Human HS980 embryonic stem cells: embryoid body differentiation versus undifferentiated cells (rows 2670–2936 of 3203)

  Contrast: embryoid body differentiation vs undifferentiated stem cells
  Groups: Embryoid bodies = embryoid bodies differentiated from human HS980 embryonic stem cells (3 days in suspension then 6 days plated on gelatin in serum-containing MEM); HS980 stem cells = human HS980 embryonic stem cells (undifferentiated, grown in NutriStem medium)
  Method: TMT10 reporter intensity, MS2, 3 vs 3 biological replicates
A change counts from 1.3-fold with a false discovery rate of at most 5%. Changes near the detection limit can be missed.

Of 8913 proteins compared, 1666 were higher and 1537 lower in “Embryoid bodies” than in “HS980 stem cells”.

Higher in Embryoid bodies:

| gene | accession | description | factor |
| --- | --- | --- | --- |
| MPI | P34949 | Mannose-6-phosphate isomerase | 1.4x |
| FAM83H | Q6ZRV2 | Protein FAM83H | 1.4x |
| RABGGTA | Q92696 | Geranylgeranyl transferase type-2 subunit alpha | 1.4x |
| GPR108 | Q9NPR9 | Protein GPR108 | 1.4x |
| PFKFB4 | Q16877 | 6-phosphofructo-2-kinase/fructose-2,6-bisphosphatase 4 | 1.4x |
| ULK3 | Q6PHR2 | Serine/threonine-protein kinase ULK3 | 1.4x |
| VPS25 | Q9BRG1 | Vacuolar protein-sorting-associated protein 25 | 1.4x |
| APMAP | Q9HDC9 | Adipocyte plasma membrane-associated protein | 1.4x |
| PPP1R9B | Q96SB3 | Neurabin-2 | 1.4x |
| IAH1 | Q2TAA2 | Isoamyl acetate-hydrolyzing esterase 1 homolog | 1.4x |
| STX17 | P56962 | Syntaxin-17 | 1.4x |
| MME | P08473 | Neprilysin | 1.4x |
| SPTBN2 | O15020 | Spectrin beta chain, non-erythrocytic 2 | 1.4x |
| ATP6V1B2 | P21281 | V-type proton ATPase subunit B, brain isoform | 1.4x |
| SCRN2 | Q96FV2 | Secernin-2 | 1.4x |
| STIM1 | Q13586 | Stromal interaction molecule 1 | 1.4x |
| PHKB | Q93100 | Phosphorylase b kinase regulatory subunit beta | 1.4x |
| PPP1R12B | O60237 | Protein phosphatase 1 regulatory subunit 12B | 1.4x |
| AGPAT3 | Q9NRZ7 | 1-acyl-sn-glycerol-3-phosphate acyltransferase gamma | 1.4x |
| AFF1 | P51825 | AF4/FMR2 family member 1 | 1.4x |
| TMEM164 | Q5U3C3 | Transmembrane protein 164 | 1.4x |
| VTI1A | Q96AJ9 | Vesicle transport through interaction with t-SNAREs homolog 1A | 1.4x |
| FMNL2 | Q96PY5 | Formin-like protein 2 | 1.4x |
| ACTN1 | P12814 | Alpha-actinin-1 | 1.4x |
| PTBP3 | O95758 | Polypyrimidine tract-binding protein 3 | 1.4x |
| SEMA4C | Q9C0C4 | Semaphorin-4C | 1.4x |
| NPEPPS | P55786 | Puromycin-sensitive aminopeptidase | 1.4x |
| BPNT1 | O95861 | 3'(2'),5'-bisphosphate nucleotidase 1 | 1.4x |
| SHB | Q15464 | SH2 domain-containing adapter protein B | 1.4x |
| RALB | P11234 | Ras-related protein Ral-B | 1.4x |
| RAB27A | P51159 | Ras-related protein Rab-27A | 1.4x |
| ADGRG2 | Q8IZP9 | Adhesion G-protein coupled receptor G2 | 1.4x |
| FTO | Q9C0B1 | Alpha-ketoglutarate-dependent dioxygenase FTO | 1.4x |
| HNRNPH2 | P55795 | Heterogeneous nuclear ribonucleoprotein H2 | 1.4x |
| PPP1R7 | Q15435 | Protein phosphatase 1 regulatory subunit 7 | 1.4x |
| CPAMD8 | Q8IZJ3 | C3 and PZP-like alpha-2-macroglobulin domain-containing protein 8 | 1.4x |
| CPM | P14384 | Carboxypeptidase M | 1.4x |
| TRIM3 | O75382 | Tripartite motif-containing protein 3 | 1.4x |
| STX16 | O14662 | Syntaxin-16 | 1.4x |
| SNX25 | Q9H3E2 | Sorting nexin-25 | 1.4x |
| SORCS2 | Q96PQ0 | VPS10 domain-containing receptor SorCS2 | 1.4x |
| COL2A1 | P02458 | Collagen alpha-1(II) chain | 1.4x |
| MBNL1 | Q9NR56 | Muscleblind-like protein 1 | 1.4x |
| EDARADD | Q8WWZ3 | Ectodysplasin-A receptor-associated adapter protein | 1.4x |
| B3GAT3 | O94766 | Galactosylgalactosylxylosylprotein 3-beta-glucuronosyltransferase 3 | 1.4x |
| USP47 | Q96K76 | Ubiquitin carboxyl-terminal hydrolase 47 | 1.4x |
| NEDD1 | Q8NHV4 | Protein NEDD1 | 1.4x |
| NAXD | Q8IW45 | ATP-dependent (S)-NAD(P)H-hydrate dehydratase | 1.4x |
| CDC42SE2 | Q9NRR3 | CDC42 small effector protein 2 | 1.4x |
| SPR | P35270 | Sepiapterin reductase | 1.4x |
| ADAMTS1 | Q9UHI8 | A disintegrin and metalloproteinase with thrombospondin motifs 1 | 1.4x |
| BCLAF3 | A2AJT9 | BCLAF1 and THRAP3 family member 3 | 1.4x |
| AGAP3 | Q96P47 | Arf-GAP with GTPase, ANK repeat and PH domain-containing protein 3 | 1.4x |
| GPCPD1 | Q9NPB8 | Glycerophosphocholine phosphodiesterase GPCPD1 | 1.4x |
| CDKN1B | P46527 | Cyclin-dependent kinase inhibitor 1B | 1.4x |
| TGFBRAP1 | Q8WUH2 | Transforming growth factor-beta receptor-associated protein 1 | 1.4x |
| CAMK2G | Q5SWX3 | calcium/calmodulin-dependent protein kinase | 1.4x |
| FAM91A1 | Q658Y4 | Protein FAM91A1 | 1.4x |
| ZFTRAF1 | P0DTL6 | Zinc finger TRAF-type-containing protein 1 | 1.4x |
| TUBGCP4 | Q9UGJ1 | Gamma-tubulin complex component 4 | 1.4x |
| ABAT | P80404 | 4-aminobutyrate aminotransferase, mitochondrial | 1.4x |
| SMPD1 | P17405 | Sphingomyelin phosphodiesterase | 1.4x |
| CLN5 | O75503 | Bis(monoacylglycero)phosphate synthase CLN5 | 1.4x |
| COQ8B | Q96D53 | Atypical kinase COQ8B, mitochondrial | 1.4x |
| EML3 | Q32P44 | Echinoderm microtubule-associated protein-like 3 | 1.4x |
| SEPTIN7 | Q16181 | Septin-7 | 1.4x |
| ANXA6 | P08133 | Annexin A6 | 1.4x |
| DVL3 | Q92997 | Segment polarity protein dishevelled homolog DVL-3 | 1.4x |
| FOXK1 | P85037 | Forkhead box protein K1 | 1.4x |
| MTRF1 | O75570 | Peptide chain release factor 1, mitochondrial | 1.4x |
| C1orf21 | Q9H246 | Uncharacterized protein C1orf21 | 1.4x |
| ZBED6 | P86452 | Zinc finger BED domain-containing protein 6 | 1.4x |
| EPB41L1 | Q9H4G0 | Band 4.1-like protein 1 | 1.4x |
| CCDC186 | Q7Z3E2 | Coiled-coil domain-containing protein 186 | 1.4x |
| CHID1 | Q9BWS9 | Chitinase domain-containing protein 1 | 1.4x |
| PLCG2 | P16885 | 1-phosphatidylinositol 4,5-bisphosphate phosphodiesterase gamma-2 | 1.4x |
| LPGAT1 | Q92604 | Acyl-CoA:lysophosphatidylglycerol acyltransferase 1 | 1.4x |
| SYNJ2 | O15056 | Synaptojanin-2 | 1.4x |
| ATG7 | O95352 | Ubiquitin-like modifier-activating enzyme ATG7 | 1.4x |
| REL | Q04864 | Proto-oncogene c-Rel | 1.4x |
| PSEN1 | P49768 | Presenilin-1 | 1.4x |
| RNF213 | Q63HN8 | E3 ubiquitin-protein ligase RNF213 | 1.4x |
| DHRS13 | Q6UX07 | Dehydrogenase/reductase SDR family member 13 | 1.4x |
| REEP3 | Q6NUK4 | Receptor expression-enhancing protein 3 | 1.4x |
| ACAA1 | P09110 | 3-ketoacyl-CoA thiolase, peroxisomal | 1.4x |
| ITPKC | Q96DU7 | Inositol-trisphosphate 3-kinase C | 1.4x |
| CREB3L1 | Q96BA8 | Cyclic AMP-responsive element-binding protein 3-like protein 1 | 1.4x |
| STAP2 | Q9UGK3 | Signal-transducing adaptor protein 2 | 1.4x |
| PAPOLA | P51003 | Poly(A) polymerase alpha | 1.4x |
| FAM114A2 | Q9NRY5 | Protein FAM114A2 | 1.4x |
| GOPC | Q9HD26 | Golgi-associated PDZ and coiled-coil motif-containing protein | 1.4x |
| ARHGAP1 | Q07960 | Rho GTPase-activating protein 1 | 1.4x |
| CLMP | Q9H6B4 | CXADR-like membrane protein | 1.4x |
| GUK1 | B1ANH0 | Guanylate kinase | 1.4x |
| SNAP29 | O95721 | Synaptosomal-associated protein 29 | 1.4x |
| WDR55 | Q9H6Y2 | WD repeat-containing protein 55 | 1.4x |
| WNT5A | P41221 | Protein Wnt-5a | 1.4x |
| RAB1A | P62820 | Ras-related protein Rab-1A | 1.4x |
| MYL6B | P14649 | Myosin light chain 6B | 1.4x |
| RASSF1 | Q9NS23 | Ras association domain-containing protein 1 | 1.4x |
| FBLN5 | Q9UBX5 | Fibulin-5 | 1.4x |
| PSEN2 | P49810 | Presenilin-2 | 1.4x |
| VPS39 | Q96JC1 | Vam6/Vps39-like protein | 1.4x |
| DBNL | Q9UJU6 | Drebrin-like protein | 1.4x |
| SNX14 | Q9Y5W7 | Sorting nexin-14 | 1.4x |
| YIF1A | O95070 | Protein YIF1A | 1.4x |
| BDH1 | Q02338 | D-beta-hydroxybutyrate dehydrogenase, mitochondrial | 1.4x |
| TCP11L1 | Q9NUJ3 | T-complex protein 11-like protein 1 | 1.4x |
| ATP8B1 | O43520 | Phospholipid-transporting ATPase IC | 1.4x |
| GSTZ1 | O43708 | Maleylacetoacetate isomerase | 1.4x |
| VPS26C | O14972 | Vacuolar protein sorting-associated protein 26C | 1.4x |
| VPS33A | Q96AX1 | Vacuolar protein sorting-associated protein 33A | 1.4x |
| ZNF7 | P17097 | Zinc finger protein 7 | 1.4x |
| LRP1 | Q07954 | Prolow-density lipoprotein receptor-related protein 1 | 1.4x |
| HDAC5 | Q9UQL6 | Histone deacetylase 5 | 1.4x |
| TGIF2 | Q9GZN2 | Homeobox protein TGIF2 | 1.4x |
| PLEC | Q15149 | Plectin | 1.4x |
| SCAMP4 | Q969E2 | Secretory carrier-associated membrane protein 4 | 1.4x |
| CDKN2AIP | Q9NXV6 | CDKN2A-interacting protein | 1.4x |
| GNAQ | P50148 | Guanine nucleotide-binding protein G(q) subunit alpha | 1.4x |
| PRKRIP1 | Q9H875 | PRKR-interacting protein 1 | 1.4x |
| WDR1 | O75083 | WD repeat-containing protein 1 | 1.4x |
| SOWAHC | Q53LP3 | Ankyrin repeat domain-containing protein SOWAHC | 1.3x |
| SLC27A4 | Q6P1M0 | Long-chain fatty acid transport protein 4 | 1.3x |
| JRKL | Q9Y4A0 | Jerky protein homolog-like | 1.3x |
| PDCD6 | O75340 | Programmed cell death protein 6 | 1.3x |
| VPS37B | Q9H9H4 | Vacuolar protein sorting-associated protein 37B | 1.3x |
| MBD1 | Q9UIS9 | Methyl-CpG-binding domain protein 1 | 1.3x |
| FAM98B | Q52LJ0 | Protein FAM98B | 1.3x |
| ATOX1 | O00244 | Copper transport protein ATOX1 | 1.3x |
| CLK3 | P49761 | Dual specificity protein kinase CLK3 | 1.3x |
| UACA | Q9BZF9 | Uveal autoantigen with coiled-coil domains and ankyrin repeats | 1.3x |
| FANCB | Q8NB91 | Fanconi anemia group B protein | 1.3x |

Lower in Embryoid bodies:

| symbol | protein id | name | factor |
| --- | --- | --- | --- |
| SOD2 | P04179 | Superoxide dismutase [Mn], mitochondrial | 1.3x |
| NDUFB11 | Q9NX14 | NADH dehydrogenase [ubiquinone] 1 beta subcomplex subunit 11, mitochondrial | 1.3x |
| DDX47 | Q9H0S4 | Probable ATP-dependent RNA helicase DDX47 | 1.3x |
| SGTB | Q96EQ0 | Small glutamine-rich tetratricopeptide repeat-containing protein beta | 1.3x |
| ZMYM4 | Q5VZL5 | Zinc finger MYM-type protein 4 | 1.3x |
| PDP2 | Q9P2J9 | [Pyruvate dehydrogenase [acetyl-transferring]]-phosphatase 2, mitochondrial | 1.3x |
| TLK1 | Q9UKI8 | Serine/threonine-protein kinase tousled-like 1 | 1.3x |
| BRIP1 | Q9BX63 | Fanconi anemia group J protein | 1.3x |
| RPS3 | P23396 | Small ribosomal subunit protein uS3 | 1.3x |
| PJA2 | O43164 | E3 ubiquitin-protein ligase Praja-2 | 1.3x |
| RPL13 | P26373 | Large ribosomal subunit protein eL13 | 1.3x |
| NLN | Q9BYT8 | Neurolysin, mitochondrial | 1.3x |
| SVBP | Q8N300 | Small vasohibin-binding protein | 1.3x |
| EBP | Q15125 | 3-beta-hydroxysteroid-Delta(8),Delta(7)-isomerase | 1.3x |
| PRR11 | Q96HE9 | Proline-rich protein 11 | 1.3x |
| TCTN3 | Q6NUS6 | Tectonic-3 | 1.3x |
| RPL18 | Q07020 | Large ribosomal subunit protein eL18 | 1.3x |
| SIVA1 | O15304 | Apoptosis regulatory protein Siva | 1.3x |
| ADSL | P30566 | Adenylosuccinate lyase | 1.3x |
| TNFRSF10A | O00220 | Tumor necrosis factor receptor superfamily member 10A | 1.3x |
| SPC24 | Q8NBT2 | Kinetochore protein Spc24 | 1.3x |
| PRR14L | Q5THK1 | Protein PRR14L | 1.3x |
| ZNF280D | Q6N043 | Zinc finger protein 280D | 1.3x |
| NAA20 | P61599 | N-alpha-acetyltransferase 20 | 1.3x |
| SLC27A3 | Q5K4L6 | Long-chain fatty acid transport protein 3 | 1.3x |
| POLR3C | Q9BUI4 | DNA-directed RNA polymerase III subunit RPC3 | 1.3x |
| PTOV1 | Q86YD1 | Prostate tumor-overexpressed gene 1 protein | 1.3x |
| POR | P16435 | NADPH--cytochrome P450 reductase | 1.3x |
| GNL3L | Q9NVN8 | Guanine nucleotide-binding protein-like 3-like protein | 1.3x |
| PHF12 | Q96QT6 | PHD finger protein 12 | 1.3x |
| RPS15 | P62841 | Small ribosomal subunit protein uS19 | 1.3x |
| CYB5A | P00167 | Cytochrome b5 | 1.3x |
| IMP4 | Q96G21 | U3 small nucleolar ribonucleoprotein protein IMP4 | 1.3x |
| SPC25 | Q9HBM1 | Kinetochore protein Spc25 | 1.3x |
| PRMT1 | Q99873 | Protein arginine N-methyltransferase 1 | 1.3x |
| TTI2 | Q6NXR4 | TELO2-interacting protein 2 | 1.3x |
| P3H3 | Q8IVL6 | Prolyl 3-hydroxylase 3 | 1.3x |
| SLC25A22 | Q9H936 | Mitochondrial glutamate carrier 1 | 1.3x |
| BMAL1 | O00327 | Basic helix-loop-helix ARNT-like protein 1 | 1.3x |
| RPL12 | P30050 | Large ribosomal subunit protein uL11 | 1.3x |
| LARP6 | Q9BRS8 | La-related protein 6 | 1.3x |
| MRPS25 | P82663 | Small ribosomal subunit protein mS25 | 1.3x |
| EIF4B | P23588 | Eukaryotic translation initiation factor 4B | 1.3x |
| PTBP2 | Q9UKA9 | Polypyrimidine tract-binding protein 2 | 1.3x |
| RPL35 | P42766 | Large ribosomal subunit protein uL29 | 1.3x |
| USP10 | Q14694 | Ubiquitin carboxyl-terminal hydrolase 10 | 1.3x |
| MRPL17 | Q9NRX2 | Large ribosomal subunit protein bL17m | 1.3x |
| HASPIN | Q8TF76 | Serine/threonine-protein kinase haspin | 1.3x |
| TAF7 | Q15545 | Transcription initiation factor TFIID subunit 7 | 1.3x |
| CSE1L | P55060 | Exportin-2 | 1.3x |
| PASK | Q96RG2 | PAS domain-containing serine/threonine-protein kinase | 1.3x |
| NXPE3 | Q969Y0 | NXPE family member 3 | 1.3x |
| RPL6 | Q02878 | Large ribosomal subunit protein eL6 | 1.3x |
| ZNF507 | Q8TCN5 | Zinc finger protein 507 | 1.3x |
| RPS21 | P63220 | Small ribosomal subunit protein eS21 | 1.3x |
| PCBP2 | F8VZX2 | Poly(rC) binding protein 2 | 1.3x |
| ZBTB39 | O15060 | Zinc finger and BTB domain-containing protein 39 | 1.3x |
| OXNAD1 | Q96HP4 | Oxidoreductase NAD-binding domain-containing protein 1 | 1.3x |
| NT5DC2 | Q9H857 | 5'-nucleotidase domain-containing protein 2 | 1.3x |
| URGCP | Q8TCY9 | Up-regulator of cell proliferation | 1.3x |
| SURF2 | Q15527 | Surfeit locus protein 2 | 1.3x |
| GIGYF2 | Q6Y7W6 | GRB10-interacting GYF protein 2 | 1.3x |
| IMP3 | Q9NV31 | U3 small nucleolar ribonucleoprotein protein IMP3 | 1.3x |
| STAU2 | Q9NUL3 | Double-stranded RNA-binding protein Staufen homolog 2 | 1.3x |
| TM7SF3 | Q9NS93 | Transmembrane 7 superfamily member 3 | 1.3x |
| MRPS22 | P82650 | Small ribosomal subunit protein mS22 | 1.3x |
| JMY | Q8N9B5 | Junction-mediating and -regulatory protein | 1.3x |
| ALDOA | P04075 | Fructose-bisphosphate aldolase A | 1.3x |
| RPS19BP1 | Q86WX3 | Active regulator of SIRT1 | 1.3x |
| VARS1 | P26640 | Valine--tRNA ligase | 1.3x |
| MRPL1 | Q9BYD6 | Large ribosomal subunit protein uL1m | 1.3x |
| EIF4A1 | P60842 | Eukaryotic initiation factor 4A-I | 1.3x |
| PDCD2 | Q16342 | Programmed cell death protein 2 | 1.3x |
| RRM1 | P23921 | Ribonucleoside-diphosphate reductase large subunit | 1.3x |
| BPTF | Q12830 | Nucleosome-remodeling factor subunit BPTF | 1.3x |
| DDX25 | Q9UHL0 | ATP-dependent RNA helicase DDX25 | 1.3x |
| RPL10A | P62906 | Large ribosomal subunit protein uL1 | 1.3x |
| MFSD10 | Q14728 | Major facilitator superfamily domain-containing protein 10 | 1.3x |
| MLF2 | Q15773 | Myeloid leukemia factor 2 | 1.3x |
| PDPR | Q8NCN5 | Pyruvate dehydrogenase phosphatase regulatory subunit, mitochondrial | 1.3x |
| CDH2 | P19022 | Cadherin-2 | 1.3x |
| NAA25 | Q14CX7 | N-alpha-acetyltransferase 25, NatB auxiliary subunit | 1.3x |
| USP13 | Q92995 | Ubiquitin carboxyl-terminal hydrolase 13 | 1.3x |
| TSEN2 | Q8NCE0 | tRNA-splicing endonuclease subunit Sen2 | 1.3x |
| TCEAL3/TCEAL6 | Q969E4 | Transcription elongation factor A protein-like 3 | 1.3x |
| SERBP1 | Q8NC51 | SERPINE1 mRNA-binding protein 1 | 1.3x |
| HIP1 | O00291 | Huntingtin-interacting protein 1 | 1.3x |
| TOMM70 | O94826 | Mitochondrial import receptor subunit TOM70 | 1.3x |
| P3H4 | Q92791 | Endoplasmic reticulum protein SC65 | 1.3x |
| CDC25B | P30305 | M-phase inducer phosphatase 2 | 1.3x |
| MARS1 | P56192 | Methionine--tRNA ligase, cytoplasmic | 1.3x |
| SUZ12 | Q15022 | Polycomb protein SUZ12 | 1.3x |
| KIF23 | Q02241 | Kinesin-like protein KIF23 | 1.3x |
| PPP1R9A | Q9ULJ8 | Neurabin-1 | 1.3x |
| BAG2 | O95816 | BAG family molecular chaperone regulator 2 | 1.3x |
| RPS25 | P62851 | Small ribosomal subunit protein eS25 | 1.3x |
| NOP14 | P78316 | Nucleolar protein 14 | 1.3x |
| RBP1 | P09455 | Retinol-binding protein 1 | 1.3x |
| NTHL1 | P78549 | Endonuclease III-like protein 1 | 1.3x |
| RPL3 | P39023 | Large ribosomal subunit protein uL3 | 1.3x |
| RPL10 | P27635 | Large ribosomal subunit protein uL16 | 1.3x |
| PLAT | P00750 | Tissue-type plasminogen activator | 1.3x |
| POLR3E | Q9NVU0 | DNA-directed RNA polymerase III subunit RPC5 | 1.3x |
| ELOA | Q14241 | Elongin-A | 1.3x |
| HSPBP1 | Q9NZL4 | Hsp70-binding protein 1 | 1.3x |
| FBXW11 | Q9UKB1 | F-box/WD repeat-containing protein 11 | 1.3x |
| FAM234B | A2RU67 | Protein FAM234B | 1.3x |
| MID2 | Q9UJV3 | Probable E3 ubiquitin-protein ligase MID2 | 1.3x |
| COA3 | Q9Y2R0 | Cytochrome c oxidase assembly factor 3 homolog, mitochondrial | 1.3x |
| YRDC | Q86U90 | Threonylcarbamoyl-AMP synthase | 1.3x |
| C15orf39 | Q6ZRI6 | Uncharacterized protein C15orf39 | 1.3x |
| EPHB2 | P29323 | Ephrin type-B receptor 2 | 1.3x |
| SRFBP1 | Q8NEF9 | Serum response factor-binding protein 1 | 1.3x |
| MGA | Q8IWI9 | MAX gene-associated protein | 1.3x |
| GSPT1 | P15170 | Eukaryotic peptide chain release factor GTP-binding subunit ERF3A | 1.3x |
| MZT1 | Q08AG7 | Mitotic-spindle organizing protein 1 | 1.3x |
| HOMER3 | Q9NSC5 | Homer protein homolog 3 | 1.3x |
| DCAF1 | Q9Y4B6 | DDB1- and CUL4-associated factor 1 | 1.3x |
| TBC1D24 | Q9ULP9 | TBC1 domain family member 24 | 1.3x |
| SARDH | Q9UL12 | Sarcosine dehydrogenase, mitochondrial | 1.3x |
| RPL19 | P84098 | Large ribosomal subunit protein eL19 | 1.3x |
| EDC3 | Q96F86 | Enhancer of mRNA-decapping protein 3 | 1.3x |
| TNFRSF10B | O14763 | Tumor necrosis factor receptor superfamily member 10B | 1.3x |
| RPL38 | P63173 | Large ribosomal subunit protein eL38 | 1.3x |
| PELO | Q9BRX2 | Protein pelota homolog | 1.3x |
| NSDHL | Q15738 | Sterol-4-alpha-carboxylate 3-dehydrogenase, decarboxylating | 1.3x |
| MKLN1 | Q9UL63 | Muskelin | 1.3x |
| S100PBP | Q96BU1 | S100P-binding protein | 1.3x |
| EIF4E2 | O60573 | Eukaryotic translation initiation factor 4E type 2 | 1.3x |
| STEEP1 | Q9H5V9 | STING ER exit protein | 1.3x |
| RPL32 | P62910 | Large ribosomal subunit protein eL32 | 1.3x |
| PROM1 | O43490 | Prominin-1 | 1.3x |
| TYW3 | Q6IPR3 | tRNA wybutosine-synthesizing protein 3 homolog | 1.3x |
| TRERF1 | Q96PN7 | Transcriptional-regulating factor 1 | 1.3x |